## PC 15:0_16:0

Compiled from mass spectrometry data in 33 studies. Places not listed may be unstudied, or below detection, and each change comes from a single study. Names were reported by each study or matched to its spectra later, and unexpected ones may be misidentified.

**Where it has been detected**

- left ventricle (Homo sapiens): 2 studies
- brain (Mus musculus): 2 studies
- ear skin (Mus musculus): 2 studies
- basal ganglia (Mus musculus): 2 studies
- cerebellum (Mus musculus): 2 studies
- cerebral cortex (Mus musculus): 2 studies
- hippocampus (Mus musculus): 2 studies
- hypothalamus (Mus musculus): 2 studies
- medulla (Mus musculus): 2 studies
- midbrain (Mus musculus): 2 studies
- olfactory bulb (Mus musculus): 2 studies
- pons (Mus musculus): 2 studies
- thalamus (Mus musculus): 2 studies
- heart (Mus musculus): 2 studies
- 1771 cells (Canis lupus familiaris): 1 study
- 17CM98 cells (Canis lupus familiaris): 1 study
- Abram cells (Canis lupus familiaris): 1 study
- Angus cells (Canis lupus familiaris): 1 study
- Bliley cells (Canis lupus familiaris): 1 study
- C2 cells (Canis lupus familiaris): 1 study
- CML10C2 cells (Canis lupus familiaris): 1 study
- CML6M cells (Canis lupus familiaris): 1 study
- CMT12 cells (Canis lupus familiaris): 1 study
- CMT27 cells (Canis lupus familiaris): 1 study
- CTAC cells (Canis lupus familiaris): 1 study
- Cindy-HSA cells (Canis lupus familiaris): 1 study
- DH82 cells (Canis lupus familiaris): 1 study
- Den-HSA cells (Canis lupus familiaris): 1 study
- Gracie cells (Canis lupus familiaris): 1 study
- HMPOS cells (Canis lupus familiaris): 1 study
- Jones cells (Canis lupus familiaris): 1 study
- Kinsey cells (Canis lupus familiaris): 1 study
- Moresco cells (Canis lupus familiaris): 1 study
- Nike cells (Canis lupus familiaris): 1 study
- OS24 cells (Canis lupus familiaris): 1 study
- OSA8 cells (Canis lupus familiaris): 1 study
- PARKS cells (Canis lupus familiaris): 1 study
- SB cells (Canis lupus familiaris): 1 study
- STSA-1 cells (Canis lupus familiaris): 1 study
- Tyler1 cells (Canis lupus familiaris): 1 study
- Yamane cells (Canis lupus familiaris): 1 study
- skeletal muscle (Danio rerio): 1 study
- HEK293 cells (Homo sapiens): 1 study
- dried blood spots (Homo sapiens): 1 study
- blood serum (Homo sapiens): 1 study
- tongue (Homo sapiens): 1 study
- dedifferentiated liposarcoma cells (Homo sapiens): 1 study
- subcutaneous adipose tissue (Homo sapiens): 1 study
- visceral adipose tissue (Homo sapiens): 1 study
- superior frontal grey matter (Homo sapiens): 1 study
- superior frontal white matter (Homo sapiens): 1 study
- superior parietal grey matter (Homo sapiens): 1 study
- superior parietal white matter (Homo sapiens): 1 study
- HCT116 spheroids (Homo sapiens): 1 study
- HT-29 spheroids (Homo sapiens): 1 study
- aortic valve (Homo sapiens): 1 study
- U2OS cells (Homo sapiens): 1 study
- MIA PaCa-2 cells (Homo sapiens): 1 study
- blood plasma (Homo sapiens): 1 study
- RCC4 cells (Homo sapiens): 1 study
- dorsolateral prefrontal cortex (Homo sapiens): 1 study
- brain (Mesocricetus auratus): 1 study
- C2C12 cells (Mus musculus): 1 study
- brown adipose tissue (Mus musculus): 1 study
- eye (Mus musculus): 1 study
- kidney (Mus musculus): 1 study
- skeletal muscle (Mus musculus): 1 study
- small intestine (Mus musculus): 1 study
- lung (Mus musculus): 1 study
- lung (Mus musculus with Mycobacterium tuberculosis): 1 study
- adipose tissue (Mus musculus): 1 study
- CD8+ T cells (Mus musculus): 1 study
- bone marrow-derived macrophages (Mus musculus): 1 study
- cultured cells (Mycoplasma mycoides): 1 study

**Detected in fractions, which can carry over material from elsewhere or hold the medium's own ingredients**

- SK-MEL-28 cells, extracellular vesicles (Homo sapiens): 1 study
- endothelial cells, extracellular vesicles (Mus musculus): 1 study
- skeletal muscle, mitochondria (Mus musculus): 1 study

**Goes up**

- pansteatitis vs healthy, in males [adipose tissue of wild-caught male Mozambique tilapia from Loskop Dam]: 2.4× (n=9)
- VLCAD knockout vs wild type, both on chow diet and fed [hearts of seven-month-old male mice on a chow diet, fed]: 1.6× (n=9)
- oral squamous cell carcinoma vs healthy contralateral tongue tissue [tongue epithelial tissue of oral cancer patients]: 2.1× (n=10)

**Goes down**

- phosphoethanolamine (3 days) vs control medium [activated OT-I CD8+ T cells from mice expanded in culture]: 1.6× (n=5)
- phosphoethanolamine (5 days) vs control medium [activated OT-I CD8+ T cells from mice expanded in culture]: 1.8× (n=5)
- Spade vs wild type at 10 weeks [ear skin of mice at 10 weeks of age]: 1.7× (n=3)
- cerulenin (IC50, 48 h) vs control [human HCT 116 colorectal cancer spheroids]: 2.4× (n=5)
- Fads2 knockout vs wild type [skeletal muscle of 8-10 week old male C57BL/6J mice]: 1.5× (n=3)
- dimerizer (24 h) vs untreated [human U2OS osteosarcoma cells expressing Dmr-PERK]: 1.5× (n=3)